**SASH3 – SAM and SH3 domain containing 3 in Sus scrofa**

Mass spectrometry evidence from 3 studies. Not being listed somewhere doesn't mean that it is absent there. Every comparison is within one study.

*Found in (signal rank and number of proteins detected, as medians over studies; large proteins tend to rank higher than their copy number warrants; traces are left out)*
- peripheral blood mononuclear cells; #870 of 2800 (1 study)
- airway leukocytes; #1600 of 2400 (1 study)
- lung; #3400 of 6100 (1 study)